== NUMB – NUMB endocytic adaptor protein, Chlorocebus sabaeus ==

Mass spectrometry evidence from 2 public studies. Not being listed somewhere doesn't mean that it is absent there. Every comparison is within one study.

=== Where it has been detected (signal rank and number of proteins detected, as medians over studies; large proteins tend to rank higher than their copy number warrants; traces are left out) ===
* COS-7 cells — rank 2900 of 7900 (1 study)
* Vero E6 cells (Chlorocebus sabaeus with Severe acute respiratory syndrome coronavirus 2) — rank 2700 of 6100 (1 study)
* Vero E6 cells — rank 2900 of 6100 (1 study)